Title: peptidylprolyl isomerase (fkbp4) in Danio rerio

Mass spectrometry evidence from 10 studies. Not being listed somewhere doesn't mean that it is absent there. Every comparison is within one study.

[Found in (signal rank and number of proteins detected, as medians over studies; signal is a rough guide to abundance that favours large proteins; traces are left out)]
- sperm	rank 240 of 4700 (1 study)
- PAC2 cells	rank 800 of 6400 (1 study)
- embryo	rank 820 of 3800 (1 study)
- atrium	rank 1000 of 5300 (1 study)
- endothelial cells	rank 650 of 2000 (1 study)
- eye	rank 810 of 2700 (1 study)
- ventricle	rank 1200 of 5000 (1 study)
- larval trunk	rank 1400 of 5700 (1 study)
- larva	rank 700 of 1300 (1 study)
- testis	rank 700 of 1100 (1 study)
- liver	rank 1700 of 5200 (1 study)